Creg1 (Cellular repressor of E1A-stimulated genes 1), Rattus norvegicus

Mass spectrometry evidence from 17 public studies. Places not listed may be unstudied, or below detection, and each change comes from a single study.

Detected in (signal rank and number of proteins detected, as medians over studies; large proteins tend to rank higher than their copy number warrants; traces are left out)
* NR8383 cells  no. 570 of 6000 (1 study)
* urine  no. 320 of 1900 (1 study)
* ovary  no. 880 of 2400 (1 study)
* liver  no. 1600 of 3700 (5 studies, 470 to 2400)
* atrial cardiomyocytes  no. 1900 of 4400 (1 study)
* testis  no. 2400 of 5600 (1 study)
* PC12 cells  no. 2200 of 3900 (1 study)
* INS-1E cells  no. 3800 of 10000 (1 study)
* skeletal muscle  no. 2300 of 3400 (1 study)
* kidney  no. 3200 of 6200 (4 studies, 1700 to 5000)
* INS-1 cells  no. 2900 of 4600 (1 study)
* cultured neuronal cells  no. 3700 of 6300 (1 study)

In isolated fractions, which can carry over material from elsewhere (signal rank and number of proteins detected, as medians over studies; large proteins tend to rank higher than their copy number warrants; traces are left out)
* INS-1E cells, membranes  no. 2500 of 9300 (1 study)

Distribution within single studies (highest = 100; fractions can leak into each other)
* kidney 100, testis 86, skeletal muscle 74, lung 33

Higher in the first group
* angiotumoroids of primary rat breast tumor cells co-cultured with adipose-derived microvascular fragments in low-attachment culture vs spheroids of primary rat breast tumor cells grown in low-attachment culture | angiotumoroid (tumor cells plus microvascular fragments) vs tumor cell spheroid | quantified only in Angiotumoroid (n=4)
* hippocampus of 8.5-month-old male rats | NHE6 knockout vs wild type | 1.3x (n=7)

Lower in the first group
* angiotumoroids of primary rat breast tumor cells co-cultured with adipose-derived microvascular fragments in low-attachment culture vs spheroids of rat adipose-derived microvascular fragments grown in low-attachment culture | angiotumoroid (tumor cells plus microvascular fragments) vs microvascular fragment spheroid | 1.6x (n=4)
* colonic epithelial cells isolated from male Wistar Munich rats | bile acid diet (1% w/w, 10 days) vs control diet | 1.9x (n=5)

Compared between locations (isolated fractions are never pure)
* Rattus norvegicus | brain vs liver | quantified only in liver (n=3)
* Rattus norvegicus | kidney vs liver | 3.9x lower (n=3)
* Rattus norvegicus | lung vs kidney | 3.3x lower (n=4)